## Arabidopsis thaliana TOM20-2 – Mitochondrial import receptor subunit TOM20-2 [P82873]

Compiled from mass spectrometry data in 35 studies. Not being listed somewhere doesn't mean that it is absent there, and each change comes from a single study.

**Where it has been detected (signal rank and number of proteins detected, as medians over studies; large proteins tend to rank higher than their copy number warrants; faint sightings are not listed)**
- mature pollen | no. 660 of 3700 (1 study)
- seed | no. 1700 of 7800 (1 study)
- leaf trichomes | no. 590 of 940 (1 study)
- whole plant | no. 1600 of 4800 (4 studies, 770 to 2500)
- leaf | no. 1600 of 4300 (1 study)
- dry seed | no. 1400 of 2800 (1 study)
- shoot | no. 1800 of 4400 (3 studies, 1700 to 1900)
- embryo | no. 1200 of 1900 (1 study)
- seedling | no. 1800 of 4000 (13 studies, middle half 1200 to 2000)
- cell suspension culture | no. 2400 of 4800 (1 study)
- root | no. 2700 of 4800 (3 studies, 1200 to 3300)
- leaf epidermis | no. 2400 of 3700 (1 study)

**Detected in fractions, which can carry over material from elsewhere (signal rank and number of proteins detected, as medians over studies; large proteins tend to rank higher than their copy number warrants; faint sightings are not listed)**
- root, plasma membrane | no. 460 of 4800 (1 study)
- chloroplasts | no. 980 of 3700 (1 study)
- seed, polysomes | no. 1200 of 5300 (1 study)

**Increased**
- simultaneous copper and iron deficiency vs control — rosette leaves of hydroponically grown Arabidopsis thaliana Col-0 plants — 1.5-fold (n=4)
- pNHP2 line vs wild type — leaves of 28-day-old Arabidopsis thaliana plants — 1.9-fold (n=3)

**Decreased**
- carbon starvation vs control with carbon, in atg7 knockout — Arabidopsis thaliana plants — 1.6-fold (n=4)
- carbon starvation vs control with carbon, in atg8 nine-gene mutant — Arabidopsis thaliana plants — 1.7-fold (n=4)